# Golgi/lysosome glycoprotein, putative (Tc00.1047053511391.180) in Trypanosoma cruzi [Q4DU57]

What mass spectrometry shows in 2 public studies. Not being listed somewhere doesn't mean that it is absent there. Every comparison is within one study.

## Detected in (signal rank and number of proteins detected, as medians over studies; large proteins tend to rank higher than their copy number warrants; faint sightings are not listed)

- amastigotes [rank 340 of 4700 (1 study)]
- epimastigotes [rank 690 of 7500 (1 study)]
- trypomastigotes [rank 900 of 3400 (1 study)]
- cultured cells (Trypanosoma cruzi with Rattus norvegicus) [rank 2000 of 3100 (1 study)]

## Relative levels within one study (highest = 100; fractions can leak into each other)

- amastigotes 100, epimastigotes 54, trypomastigotes 39

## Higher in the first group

- amastigote vs epimastigote stage, in Trypanosoma cruzi CL Brener parasites: 1.8-fold (n=8)
- amastigotes vs epimastigotes, in Trypanosoma cruzi Sylvio X10 amastigotes purified from infected H9-C2 cardiomyocyte cultures vs Trypanosoma cruzi Sylvio X10 epimastigotes from axenic culture: 2.9-fold (n=4)